## Gallus gallus MPP5 – Protein PALS1 [E1C3F8]

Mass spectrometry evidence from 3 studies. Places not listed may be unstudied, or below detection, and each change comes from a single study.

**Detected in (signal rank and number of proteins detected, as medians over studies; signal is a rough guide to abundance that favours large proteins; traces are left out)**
- liver — rank 2500 of 5300 (1 study)
- midbrain — rank 3700 of 5800 (1 study)

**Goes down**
- chondrogenic micromass cultures from chicken embryonic limb bud chondroprogenitor cells | day 6 vs day 1 of chondrogenic culture | 2.1× (n=3)